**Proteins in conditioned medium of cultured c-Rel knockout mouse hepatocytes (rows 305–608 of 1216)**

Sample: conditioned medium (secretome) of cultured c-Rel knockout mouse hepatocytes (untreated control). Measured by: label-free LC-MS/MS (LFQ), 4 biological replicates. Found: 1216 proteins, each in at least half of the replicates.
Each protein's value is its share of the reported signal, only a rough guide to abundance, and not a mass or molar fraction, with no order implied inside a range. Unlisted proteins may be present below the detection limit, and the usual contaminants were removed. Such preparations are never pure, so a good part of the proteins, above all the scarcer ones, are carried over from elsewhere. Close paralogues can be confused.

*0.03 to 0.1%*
* Acox1 – Peroxisomal acyl-coenzyme A oxidase 1 [Q9R0H0] [known location: peroxisome]
* Acsm1 – Acyl-coenzyme A synthetase ACSM1, mitochondrial [Q91VA0] [known location: mitochondrion]
* Actr2 – Actin-related protein 2 [P61161] [known location: cytoplasm and cytoskeleton]
* Agxt2 – Alanine--glyoxylate aminotransferase 2, mitochondrial [Q3UEG6] [known location: mitochondrion]
* Ak2 – Adenylate kinase 2, mitochondrial [Q9WTP6] [known location: mitochondrion]
* Aldh1a7 – Aldehyde dehydrogenase, cytosolic 1 [O35945] [known location: cytoplasm]
* Aldh9a1 – 4-trimethylaminobutyraldehyde dehydrogenase [Q9JLJ2] [known location: cytoplasm and cytosol]
* Anxa3 – Annexin A3 [O35639]
* Apeh – Acylamino-acid-releasing enzyme [Q8R146] [known location: cytoplasm]
* Arpc1b – Actin-related protein 2/3 complex subunit 1B [Q9WV32] [known location: cytoplasm and cytoskeleton]
* Arpc2 – Actin-related protein 2/3 complex subunit 2 [Q9CVB6] [known location: cytoplasm and cytoskeleton]
* Arpc4 – Actin-related protein 2/3 complex subunit 4 [P59999] [known location: cytoplasm and cytoskeleton]
* Blmh – Bleomycin hydrolase [Q8R016] [known location: cytoplasm and cytoplasmic granule]
* Bphl – Serine hydrolase BPHL [Q8R164] [known location: mitochondrion]
* Cand1 – Cullin-associated NEDD8-dissociated protein 1 [Q6ZQ38] [known location: cytoplasm and nucleus]
* Capza2 – F-actin-capping protein subunit alpha-2 [P47754]
* Ccn2 – CCN family member 2 [P29268] [known location: secreted and extracellular space]
* Cct4 – T-complex protein 1 subunit delta [P80315] [known location: cytoplasm and melanosome]
* Cct7 – T-complex protein 1 subunit eta [P80313] [known location: cytoplasm]
* Ces2e – Pyrethroid hydrolase Ces2e [Q8BK48] [known location: microsome]
* Cfb – Complement factor B [P04186] [known location: secreted and cell surface]
* Cfl2 – Cofilin-2 [P45591] [known location: nucleus and cytoplasm]
* Clic1 – Chloride intracellular channel protein 1 [Q9Z1Q5] [known location: nucleus and cytoplasm]
* Cmbl – Carboxymethylenebutenolidase homolog [Q8R1G2] [known location: cytoplasm and cytosol]
* Copa – Coatomer subunit alpha [Q8CIE6] [known location: cytoplasm and Golgi]
* Coro1c – Coronin-1C [Q9WUM4] [known location: cell membrane and cell projection]
* Cryz – Quinone oxidoreductase [P47199] [known location: cytoplasm]
* Cs – Citrate synthase, mitochondrial [Q9CZU6] [known location: mitochondrion]
* Csad – Cysteine sulfinic acid decarboxylase [Q9DBE0]
* Cse1l – Exportin-2 [Q9ERK4] [known location: cytoplasm and nucleus]
* Ctsb – Cathepsin B [P10605] [known location: lysosome and melanosome]
* Cyb5a – Cytochrome b5 [P56395] [known location: endoplasmic reticulum and microsome membrane]
* Cycs – Cytochrome c, somatic [P62897] [known location: mitochondrion]
* Dars1 – Aspartate--tRNA ligase, cytoplasmic [Q922B2] [known location: cytoplasm]
* Dnpep – Aspartyl aminopeptidase [Q9Z2W0] [known location: cytoplasm]
* Eci1 – Enoyl-CoA delta isomerase 1, mitochondrial [P42125] [known location: mitochondrion]
* Eef1b – Elongation factor 1-beta [O70251]
* Eif2s1 – Eukaryotic translation initiation factor 2 subunit 1 [Q6ZWX6] [known location: cytoplasm and stress granule]
* Eif2s3x – Eukaryotic translation initiation factor 2 subunit 3, X-linked [Q9Z0N1] [known location: cytoplasm and cytosol]
* Eif3a – Eukaryotic translation initiation factor 3 subunit A [P23116] [known location: cytoplasm and cytoskeleton]
* Fabp5 – Fatty acid-binding protein 5 [Q05816] [known location: cytoplasm and nucleus]
* Fdps – Farnesyl pyrophosphate synthase [Q920E5] [known location: cytoplasm]
* Fkbp1a – Peptidyl-prolyl cis-trans isomerase FKBP1A [P26883] [known location: cytoplasm and cytosol]
* Flnc – Filamin-C [Q8VHX6] [known location: cytoplasm and membrane]
* Ftcd – Formimidoyltransferase-cyclodeaminase [Q91XD4] [known location: cytoplasm and cytoskeleton]
* G3bp1 – Ras GTPase-activating protein-binding protein 1 [P97855] [known location: cytoplasm and cytosol]
* Galm – Galactose mutarotase [Q8K157] [known location: cytoplasm]
* Gars1 – Glycine--tRNA ligase [Q9CZD3] [known location: cytoplasm and mitochondrion]
* Gclm – Glutamate--cysteine ligase regulatory subunit [O09172]
* Glod4 – Glyoxalase domain-containing protein 4 [Q9CPV4] [known location: mitochondrion]
* Glyat – Glycine N-acyltransferase [Q91XE0] [known location: mitochondrion]
* Gpt – Alanine aminotransferase 1 [Q8QZR5] [known location: cytoplasm]
* H2-D1 – H-2 class I histocompatibility antigen, D-B alpha chain [P01899] [known location: membrane]
* H3-3a/H3c2/H3c1/… – Histone H3.3 [P84244] [known location: nucleus and chromosome]
* Hnrnpab – Heterogeneous nuclear ribonucleoprotein A/B [Q99020] [known location: nucleus and cytoplasm]
* Hnrnph1 – Heterogeneous nuclear ribonucleoprotein H [O35737] [known location: nucleus and nucleoplasm]
* Hnrnpl – Heterogeneous nuclear ribonucleoprotein L [Q8R081] [known location: nucleus and nucleoplasm]
* Hnrnpu – Heterogeneous nuclear ribonucleoprotein U [Q8VEK3] [known location: nucleus and chromosome]
* Hoga1 – 4-hydroxy-2-oxoglutarate aldolase, mitochondrial [Q9DCU9] [known location: mitochondrion]
* Hsp90b1 – Endoplasmin [P08113] [known location: endoplasmic reticulum and sarcoplasmic reticulum lumen]
* Hspa9 – Stress-70 protein, mitochondrial [P38647] [known location: mitochondrion and nucleus]
* Ipo5 – Importin-5 [Q8BKC5] [known location: cytoplasm and nucleus]
* Ipo7 – Importin-7 [Q9EPL8] [known location: cytoplasm and nucleus]
* Kars1 – Lysine--tRNA ligase [Q99MN1] [known location: cytoplasm and cytosol]
* Lcp1 – Plastin-2 [Q61233] [known location: cytoplasm and cytoskeleton]
* Lta4h – Leukotriene A-4 hydrolase [P24527] [known location: cytoplasm]
* Map2k1 – Dual specificity mitogen-activated protein kinase kinase 1 [P31938] [known location: cytoplasm and cytoskeleton]
* Map4 – Microtubule-associated protein 4 [P27546] [known location: cytoplasm and cytoskeleton]
* Mat1a – S-adenosylmethionine synthase isoform type-1 [Q91X83]
* Mthfd1 – C-1-tetrahydrofolate synthase, cytoplasmic [Q922D8] [known location: cytoplasm]
* Nars1 – Asparagine--tRNA ligase, cytoplasmic [Q8BP47] [known location: cytoplasm]
* Npepps – Puromycin-sensitive aminopeptidase [Q11011] [known location: cytoplasm and cytosol]
* Pbld2 – Phenazine biosynthesis-like domain-containing protein 2 [Q9CXN7]
* Pcbd1 – Pterin-4-alpha-carbinolamine dehydratase [P61458] [known location: cytoplasm and nucleus]
* Pcsk9 – Proprotein convertase subtilisin/kexin type 9 [Q80W65] [known location: cytoplasm and secreted]
* Pdcd6ip – Programmed cell death 6-interacting protein [Q9WU78] [known location: cytoplasm and cytosol]
* Pdia4 – Protein disulfide-isomerase A4 [P08003] [known location: endoplasmic reticulum and melanosome]
* Pdlim1 – PDZ and LIM domain protein 1 [O70400] [known location: cytoplasm and cytoskeleton]
* Pepd – Xaa-Pro dipeptidase [Q11136]
* Ppp2r1a – Serine/threonine-protein phosphatase 2A 65 kDa regulatory subunit A alpha isoform [Q76MZ3] [known location: cytoplasm and nucleus]
* Prep – Prolyl endopeptidase [Q9QUR6] [known location: cytoplasm]
* Psmb7 – Proteasome subunit beta type-7 [P70195] [known location: cytoplasm and nucleus]
* Psmd1 – 26S proteasome non-ATPase regulatory subunit 1 [Q3TXS7]
* Psmd2 – 26S proteasome non-ATPase regulatory subunit 2 [Q8VDM4]
* Psme1 – Proteasome activator complex subunit 1 [P97371]
* Ptbp1 – Polypyrimidine tract-binding protein 1 [P17225] [known location: nucleus]
* Ptma – Prothymosin alpha [P26350] [known location: nucleus]
* Qsox1 – Sulfhydryl oxidase 1 [Q8BND5] [known location: Golgi and secreted]
* Rars1 – Arginine--tRNA ligase, cytoplasmic [Q9D0I9] [known location: cytoplasm and cytosol]
* Rcn3 – Reticulocalbin-3 [Q8BH97] [known location: endoplasmic reticulum]
* Rpl10/Rpl10l – Large ribosomal subunit protein uL16 [Q6ZWV3] [known location: cytoplasm]
* Rpl13 – Large ribosomal subunit protein eL13 [P47963] [known location: cytoplasm]
* Rpl14 – Large ribosomal subunit protein eL14 [Q9CR57] [known location: cytoplasm]
* Rpl15 – Large ribosomal subunit protein eL15 [Q9CZM2] [known location: cytoplasm]
* Rpl17 – Large ribosomal subunit protein uL22 [Q9CPR4] [known location: cytoplasm]
* Rpl18 – Large ribosomal subunit protein eL18 [P35980] [known location: cytoplasm and cytosol]
* Rpl18a – Large ribosomal subunit protein eL20 [P62717] [known location: cytoplasm]
* Rpl21 – Large ribosomal subunit protein eL21 [O09167] [known location: cytoplasm and cytosol]
* Rpl24 – Large ribosomal subunit protein eL24 [Q8BP67] [known location: cytoplasm]
* Rpl26 – Large ribosomal subunit protein uL24 [P61255] [known location: cytoplasm]
* Rpl27 – Large ribosomal subunit protein eL27 [P61358] [known location: cytoplasm and cytosol]
* Rpl27a – Large ribosomal subunit protein uL15 [P14115] [known location: cytoplasm]
* Rpl28 – Large ribosomal subunit protein eL28 [P41105] [known location: cytoplasm]
* Rpl35a – Large ribosomal subunit protein eL33 [O55142] [known location: cytoplasm]
* Rplp2 – Large ribosomal subunit protein P2 [P99027]
* Rps12 – Small ribosomal subunit protein eS12 [P63323] [known location: nucleus and nucleolus]
* Rps13 – Small ribosomal subunit protein uS15 [P62301] [known location: cytoplasm and nucleus]
* Rps19 – Small ribosomal subunit protein eS19 [Q9CZX8] [known location: cytoplasm and nucleus]
* Rps20 – Small ribosomal subunit protein uS10 [P60867] [known location: cytoplasm]
* Rps23 – Small ribosomal subunit protein uS12 [P62267] [known location: cytoplasm and cytosol]
* Rps25 – Small ribosomal subunit protein eS25 [P62852] [known location: cytoplasm]
* Rps5 – Small ribosomal subunit protein uS7 [P97461] [known location: cytoplasm and nucleus]
* S100a6 – Protein S100-A6 [P14069] [known location: nucleus and cytoplasm]
* Sdha – Succinate dehydrogenase [ubiquinone] flavoprotein subunit, mitochondrial [Q8K2B3] [known location: mitochondrion]
* Sec14l2 – SEC14-like protein 2 [Q99J08] [known location: cytoplasm and nucleus]
* Sec23a – Protein transport protein Sec23A [Q01405] [known location: cytoplasmic vesicle and copii-coated vesicle membrane]
* Selenbp1 – Methanethiol oxidase [P17563] [known location: nucleus and cytoplasm]
* Serpine1 – Plasminogen activator inhibitor 1 [P22777] [known location: secreted]
* Sfn – 14-3-3 protein sigma [O70456] [known location: cytoplasm and nucleus]
* Sh3bgrl – Adapter Sh3bgrl [Q9JJU8] [known location: cytoplasm and cytosol]
* Shmt2 – Serine hydroxymethyltransferase, mitochondrial [Q9CZN7] [known location: mitochondrion and cytoplasm]
* Sparc – SPARC [P07214] [known location: secreted and extracellular space]
* Spp1 – Osteopontin [P10923] [known location: secreted]
* Sptbn1 – Spectrin beta chain, non-erythrocytic 1 [Q62261] [known location: cytoplasm and cytoskeleton]
* Srsf2 – Serine/arginine-rich splicing factor 2 [Q62093] [known location: nucleus and nucleoplasm]
* Srsf3 – Serine/arginine-rich splicing factor 3 [P84104] [known location: nucleus and cytoplasm]
* Stard10 – START domain-containing protein 10 [Q9JMD3] [known location: cell projection and cilium]
* Tcn2 – Transcobalamin-2 [O88968] [known location: secreted]
* Trim28 – Transcription intermediary factor 1-beta [Q62318] [known location: nucleus]
* Tst – Thiosulfate sulfurtransferase [P52196] [known location: mitochondrion]
* Ttn – Titin [A2ASS6] [known location: cytoplasm and nucleus]
* Tuba4a – Tubulin alpha-4A chain [P68368] [known location: cytoplasm and cytoskeleton]
* Tubb6 – Tubulin beta-6 chain [Q922F4] [known location: cytoplasm and cytoskeleton]
* Ugp2 – UTP--glucose-1-phosphate uridylyltransferase [Q91ZJ5] [known location: cytoplasm]
* Usp14 – Ubiquitin carboxyl-terminal hydrolase 14 [Q9JMA1] [known location: cytoplasm and cell membrane]
* Vps35 – Vacuolar protein sorting-associated protein 35 [Q9EQH3] [known location: cytoplasm and membrane]
* Xdh – Xanthine dehydrogenase/oxidase [Q00519] [known location: cytoplasm and peroxisome]
* Ywhaq – 14-3-3 protein theta [P68254] [known location: cytoplasm]

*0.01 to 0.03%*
* Aars1 – Alanine--tRNA ligase, cytoplasmic [Q8BGQ7] [known location: cytoplasm and nucleus]
* Abat – 4-aminobutyrate aminotransferase, mitochondrial [P61922] [known location: mitochondrion]
* Acot7 – Cytosolic acyl coenzyme A thioester hydrolase [Q91V12] [known location: cytoplasm and cytosol]
* Agxt – Alanine--glyoxylate aminotransferase [O35423] [known location: peroxisome and mitochondrion]
* Aimp1 – Aminoacyl tRNA synthase complex-interacting multifunctional protein 1 [P31230] [known location: nucleus and cytoplasm]
* Akr1b1 – Aldo-keto reductase family 1 member B1 [P45376] [known location: cytoplasm]
* Akr1d1 – Aldo-keto reductase family 1 member D1 [Q8VCX1] [known location: cytoplasm]
* Akr7a2 – Aflatoxin B1 aldehyde reductase member 2 [Q8CG76] [known location: mitochondrion and Golgi]
* Alad – Delta-aminolevulinic acid dehydratase [P10518] [known location: cytoplasm and cytosol]
* Aldh6a1 – Methylmalonate-semialdehyde/malonate-semialdehyde dehydrogenase [acylating], mitochondrial [Q9EQ20] [known location: mitochondrion]
* Anp32b – Acidic leucine-rich nuclear phosphoprotein 32 family member B [Q9EST5] [known location: nucleus]
* Anxa4 – Annexin A4 [P97429] [known location: zymogen granule membrane]
* Ap2b1 – AP-2 complex subunit beta [Q9DBG3] [known location: cell membrane and membrane]
* Arcn1 – Coatomer subunit delta [Q5XJY5] [known location: cytoplasm and Golgi]
* Arf3/Arf1/Arf2 – ADP-ribosylation factor 3 [P61205] [known location: Golgi and cytoplasm]
* Aspdh – Aspartate dehydrogenase domain-containing protein [Q9DCQ2]
* Atp5f1a – ATP synthase F(1) complex subunit alpha, mitochondrial [Q03265] [known location: mitochondrion and cell membrane]
* Banf1 – Barrier-to-autointegration factor [O54962] [known location: nucleus and chromosome]
* Bpnt1 – 3'(2'),5'-bisphosphate nucleotidase 1 [Q9Z0S1]
* Bzw1 – eIF5-mimic protein 2 [Q9CQC6]
* Calu – Calumenin [O35887] [known location: endoplasmic reticulum and Golgi]
* Capzb – F-actin-capping protein subunit beta [P47757] [known location: cytoplasm and cytoskeleton]
* Carhsp1 – Calcium-regulated heat stable protein 1 [Q9CR86] [known location: cytoplasm and p-body]
* Cast – Calpastatin [P51125]
* Ces2a – Pyrethroid hydrolase Ces2a [Q8QZR3] [known location: microsome]
* Cfi – Complement factor I [Q61129] [known location: secreted and extracellular space]
* Col1a1 – Collagen alpha-1(I) chain [P11087] [known location: secreted and extracellular space]
* Copb1 – Coatomer subunit beta [Q9JIF7] [known location: cytoplasm and Golgi]
* Copb2 – Coatomer subunit beta' [O55029] [known location: cytoplasm and cytosol]
* Copg1 – Coatomer subunit gamma-1 [Q9QZE5] [known location: cytoplasm and cytosol]
* Coro1b – Coronin-1B [Q9WUM3] [known location: cytoplasm and cytoskeleton]
* Crip2 – Cysteine-rich protein 2 [Q9DCT8]
* Cst3 – Cystatin-C [P21460] [known location: secreted]
* Ctps1 – CTP synthase 1 [P70698] [known location: cytoplasm and cytosol]
* Cttn – Src substrate cortactin [Q60598] [known location: cytoplasm and cytoskeleton]
* Dhdh – Trans-1,2-dihydrobenzene-1,2-diol dehydrogenase [Q9DBB8]
* Dpys – Dihydropyrimidinase [Q9EQF5]
* Dync1h1 – Cytoplasmic dynein 1 heavy chain 1 [Q9JHU4] [known location: cytoplasm and cytoskeleton]
* Eif3c – Eukaryotic translation initiation factor 3 subunit C [Q8R1B4] [known location: cytoplasm]
* Eif3d – Eukaryotic translation initiation factor 3 subunit D [O70194] [known location: cytoplasm]
* Eif3i – Eukaryotic translation initiation factor 3 subunit I [Q9QZD9] [known location: cytoplasm]
* Eif3l – Eukaryotic translation initiation factor 3 subunit L [Q8QZY1] [known location: cytoplasm]
* Eprs1 – Bifunctional glutamate/proline--tRNA ligase [Q8CGC7] [known location: cytoplasm and cytosol]
* Eps8l2 – Epidermal growth factor receptor kinase substrate 8-like protein 2 [Q99K30] [known location: cytoplasm and cell projection]
* Etfa – Electron transfer flavoprotein subunit alpha, mitochondrial [Q99LC5] [known location: mitochondrion]
* Etfb – Electron transfer flavoprotein subunit beta [Q9DCW4] [known location: mitochondrion]
* Fhl3 – Four and a half LIM domains protein 3 [Q9R059] [known location: nucleus and cytoplasm]
* Fubp1 – Far upstream element-binding protein 1 [Q91WJ8] [known location: nucleus]
* Fus – RNA-binding protein FUS [P56959] [known location: nucleus]
* Ganab – Neutral alpha-glucosidase AB [Q8BHN3] [known location: endoplasmic reticulum and Golgi]
* Gatd3 – Glutamine amidotransferase-like class 1 domain-containing protein 3, mitochondrial [Q9D172] [known location: mitochondrion]
* Gcdh – Glutaryl-CoA dehydrogenase, mitochondrial [Q60759] [known location: mitochondrion]
* Gckr – Glucokinase regulatory protein [Q91X44] [known location: cytoplasm and nucleus]
* Gdi1 – Rab GDP dissociation inhibitor alpha [P50396] [known location: cytoplasm and Golgi]
* Gfus – GDP-L-fucose synthase [P23591]
* Glrx3 – Glutaredoxin-3 [Q9CQM9] [known location: cytoplasm and cytosol]
* Gm4952 – Glycine N-acyltransferase-like protein [Q5FW57] [known location: mitochondrion]
* Gstt1 – Glutathione S-transferase theta-1 [Q64471] [known location: cytoplasm and nucleus]
* Gstt2 – Glutathione S-transferase theta-2 [Q61133] [known location: cytoplasm and cytosol]
* Gusb – Beta-glucuronidase [P12265] [known location: lysosome and endoplasmic reticulum]
* H1-4/H1-2 – Histone H1.4 [P43274] [known location: nucleus and chromosome]
* H2-K1 – H-2 class I histocompatibility antigen, K-B alpha chain [P01901] [known location: membrane]
* Hars1 – Histidine--tRNA ligase, cytoplasmic [Q61035] [known location: cytoplasm]
* Hnrnpd – Heterogeneous nuclear ribonucleoprotein D0 [Q60668] [known location: nucleus and cytoplasm]
* Hnrnpf – Heterogeneous nuclear ribonucleoprotein F [Q9Z2X1] [known location: nucleus and nucleoplasm]
* Hsd17b10 – 3-hydroxyacyl-CoA dehydrogenase type-2 [O08756] [known location: mitochondrion]
* Iah1 – Isoamyl acetate-hydrolyzing esterase 1 homolog [Q9DB29]
* Ide – Insulin-degrading enzyme [Q9JHR7] [known location: cytoplasm and cytosol]
* Igfbp3 – Insulin-like growth factor-binding protein 3 [P47878] [known location: secreted]
* Igfbp7 – Insulin-like growth factor-binding protein 7 [Q61581] [known location: secreted]
* Impa1 – Inositol monophosphatase 1 [O55023] [known location: cytoplasm]
* Iqgap1 – Ras GTPase-activating-like protein IQGAP1 [Q9JKF1] [known location: cell membrane and nucleus]
* Kyat1 – Kynurenine--oxoglutarate transaminase 1 [Q8BTY1] [known location: cytoplasm and cytosol]
* Kyat3 – Kynurenine--oxoglutarate transaminase 3 [Q71RI9]
* Lactb2 – Endoribonuclease LACTB2 [Q99KR3] [known location: mitochondrion]
* Lgals9 – Galectin-9 [O08573] [known location: cytoplasm and nucleus]
* Mbl2 – Mannose-binding protein C [P41317] [known location: secreted]
* Memo1 – Protein MEMO1 [Q91VH6]
* Mfge8 – Lactadherin [P21956] [known location: membrane and secreted]
* Msra – Mitochondrial peptide methionine sulfoxide reductase [Q9D6Y7] [known location: mitochondrion and cytoplasm]
* Mtpn – Myotrophin [P62774] [known location: cytoplasm and nucleus]
* Mttp – Microsomal triglyceride transfer protein large subunit [O08601] [known location: endoplasmic reticulum and Golgi]
* Myl12b – Myosin regulatory light chain 12B [Q3THE2]
* Myl6 – Myosin light polypeptide 6 [Q60605]
* Naca – Nascent polypeptide-associated complex subunit alpha [Q60817] [known location: cytoplasm and nucleus]
* Nap1l1 – Nucleosome assembly protein 1-like 1 [P28656] [known location: nucleus and cytoplasm]
* Nherf1 – Na(+)/H(+) exchange regulatory cofactor NHE-RF1 [P70441] [known location: cytoplasm and apical cell membrane]
* Nit1 – Deaminated glutathione amidase [Q8VDK1] [known location: mitochondrion and cytoplasm]
* Npepl1 – Probable aminopeptidase NPEPL1 [Q6NSR8]
* Nucb1 – Nucleobindin-1 [Q02819] [known location: Golgi and cytoplasm]
* Nutf2 – Nuclear transport factor 2 [P61971] [known location: cytoplasm and cytosol]
* Otub1 – Ubiquitin thioesterase OTUB1 [Q7TQI3] [known location: cytoplasm]
* Pacsin2 – Protein kinase C and casein kinase substrate in neurons protein 2 [Q9WVE8] [known location: cytoplasm and cytoskeleton]
* Pcbp1 – Poly(rC)-binding protein 1 [P60335] [known location: nucleus and cytoplasm]
* Pcna – Proliferating cell nuclear antigen [P17918] [known location: nucleus]
* Pdlim5 – PDZ and LIM domain protein 5 [Q8CI51] [known location: postsynaptic density and presynapse]
* Pdlim7 – PDZ and LIM domain protein 7 [Q3TJD7] [known location: cytoplasm and cytoskeleton]
* Plpbp – Pyridoxal phosphate homeostasis protein [Q9Z2Y8]
* Ppid – Peptidyl-prolyl cis-trans isomerase D [Q9CR16] [known location: cytoplasm and nucleus]
* Ppp1ca – Serine/threonine-protein phosphatase PP1-alpha catalytic subunit [P62137] [known location: cytoplasm and nucleus]
* Ppp2cb – Serine/threonine-protein phosphatase 2A catalytic subunit beta isoform [P62715] [known location: cytoplasm and nucleus]
* Prmt1 – Protein arginine N-methyltransferase 1 [Q9JIF0] [known location: nucleus and nucleoplasm]
* Prpf19 – Pre-mRNA-processing factor 19 [Q99KP6] [known location: nucleus and nucleoplasm]
* Psat1 – Phosphoserine aminotransferase [Q99K85]
* Psmb8 – Proteasome subunit beta type-8 [P28063] [known location: cytoplasm and nucleus]
* Psmc1 – 26S proteasome regulatory subunit 4 [P62192] [known location: cytoplasm and nucleus]
* Psmc2 – 26S proteasome regulatory subunit 7 [P46471] [known location: cytoplasm]
* Psmc3 – 26S proteasome regulatory subunit 6A [O88685] [known location: cytoplasm and nucleus]
* Psmc5 – 26S proteasome regulatory subunit 8 [P62196] [known location: cytoplasm and nucleus]
* Psmc6 – 26S proteasome regulatory subunit 10B [P62334] [known location: cytoplasm and nucleus]
* Psmd11 – 26S proteasome non-ATPase regulatory subunit 11 [Q8BG32]
* Psmd12 – 26S proteasome non-ATPase regulatory subunit 12 [Q9D8W5]
* Psmd13 – 26S proteasome non-ATPase regulatory subunit 13 [Q9WVJ2]
* Psmd3 – 26S proteasome non-ATPase regulatory subunit 3 [P14685]
* Psmd5 – 26S proteasome non-ATPase regulatory subunit 5 [Q8BJY1]
* Psmd6 – 26S proteasome non-ATPase regulatory subunit 6 [Q99JI4]
* Ptms – Parathymosin [Q9D0J8]
* Rab11b/Rab11a – Ras-related protein Rab-11B [P46638] [known location: recycling endosome membrane and cytoplasmic vesicle]
* Ranbp1 – Ran-specific GTPase-activating protein [P34022]
* Rbbp4 – Histone-binding protein RBBP4 [Q60972] [known location: nucleus and chromosome]
* Rbbp7 – Histone-binding protein RBBP7 [Q60973] [known location: nucleus]
* Rnpep – Aminopeptidase B [Q8VCT3] [known location: secreted]
* Rpl11 – Large ribosomal subunit protein uL5 [Q9CXW4] [known location: nucleus and nucleolus]
* Rpl13a – Large ribosomal subunit protein uL13 [P19253] [known location: cytoplasm]
* Rpl19 – Large ribosomal subunit protein eL19 [P84099] [known location: cytoplasm]
* Rpl23 – Large ribosomal subunit protein uL14 [P62830] [known location: cytoplasm]
* Rpl23a – Large ribosomal subunit protein uL23 [P62751] [known location: cytoplasm and nucleus]
* Rpl31 – Large ribosomal subunit protein eL31 [P62900] [known location: cytoplasm]
* Rpl34 – Large ribosomal subunit protein eL34 [Q9D1R9] [known location: cytoplasm and cytosol]
* Rps10 – Small ribosomal subunit protein eS10 [P63325] [known location: cytoplasm and nucleus]
* Rps14 – Small ribosomal subunit protein uS11 [P62264] [known location: cytoplasm and nucleus]
* Rps15a – Small ribosomal subunit protein uS8 [P62245] [known location: cytoplasm and nucleus]
* Rps17 – Small ribosomal subunit protein eS17 [P63276] [known location: cytoplasm and nucleus]
* Rps24 – Small ribosomal subunit protein eS24 [P62849] [known location: cytoplasm and nucleus]
* Rps26 – Small ribosomal subunit protein eS26 [P62855] [known location: cytoplasm and cytosol]
* Rps28 – Small ribosomal subunit protein eS28 [P62858] [known location: cytoplasm and cytosol]
* Rps7 – Small ribosomal subunit protein eS7 [P62082] [known location: cytoplasm and cytoskeleton]
* Rtn4 – Reticulon-4 [Q99P72] [known location: endoplasmic reticulum and cell membrane]
* Scp2 – Sterol carrier protein 2 [P32020] [known location: cytoplasm and peroxisome]
* Septin2 – Septin-2 [P42208] [known location: cytoplasm and cytoskeleton]
* Septin7 – Septin-7 [O55131] [known location: cytoplasm and chromosome]
* Serping1 – Plasma protease C1 inhibitor [P97290] [known location: secreted]
* Sfpq – Splicing factor, proline- and glutamine-rich [Q8VIJ6] [known location: nucleus and cytoplasm]
* Snrpd2 – Small nuclear ribonucleoprotein Sm D2 [P62317] [known location: cytoplasm and cytosol]
* Spr – Sepiapterin reductase [Q64105] [known location: cytoplasm]
* Ssb – Lupus La protein homolog [P32067] [known location: nucleus]
* St13 – Hsc70-interacting protein [Q99L47] [known location: cytoplasm]
* Stip1 – Stress-induced-phosphoprotein 1 [Q60864] [known location: cytoplasm and nucleus]
* Suclg2 – Succinate--CoA ligase [GDP-forming] subunit beta, mitochondrial [Q9Z2I8] [known location: mitochondrion]
* Sumo2 – Small ubiquitin-related modifier 2 [P61957] [known location: nucleus and pml body]
* Suox – Sulfite oxidase, mitochondrial [Q8R086] [known location: mitochondrion]
* Syncrip – Heterogeneous nuclear ribonucleoprotein Q [Q7TMK9] [known location: nucleus and nucleoplasm]
* Tax1bp3 – Tax1-binding protein 3 [Q9DBG9] [known location: cytoplasm and nucleus]
* Tmsb10 – Thymosin beta-10 [Q6ZWY8] [known location: cytoplasm and cytoskeleton]
* Tmsb4x – Thymosin beta-4 [P20065] [known location: cytoplasm and cytoskeleton]
* Tpp2 – Tripeptidyl-peptidase 2 [Q64514] [known location: cytoplasm and nucleus]
* Tsn – Translin [Q62348] [known location: cytoplasm and nucleus]
* Txndc17 – Thioredoxin domain-containing protein 17 [Q9CQM5] [known location: cytoplasm]
* Ube2l3 – Ubiquitin-conjugating enzyme E2 L3 [P68037] [known location: nucleus and cytoplasm]
* Ube2n – Ubiquitin-conjugating enzyme E2 N [P61089] [known location: nucleus and cytoplasm]
* Usp5 – Ubiquitin carboxyl-terminal hydrolase 5 [P56399] [known location: cytoplasm and stress granule]
* Vars1 – Valine--tRNA ligase [Q9Z1Q9]
* Vps26a – Vacuolar protein sorting-associated protein 26A [P40336] [known location: cytoplasm and endosome membrane]
* Vps29 – Vacuolar protein sorting-associated protein 29 [Q9QZ88] [known location: cytoplasm and membrane]
* Xpnpep1 – Xaa-Pro aminopeptidase 1 [Q6P1B1] [known location: cytoplasm and cytosol]
* Xpo1 – Exportin-1 [Q6P5F9] [known location: cytoplasm and nucleus]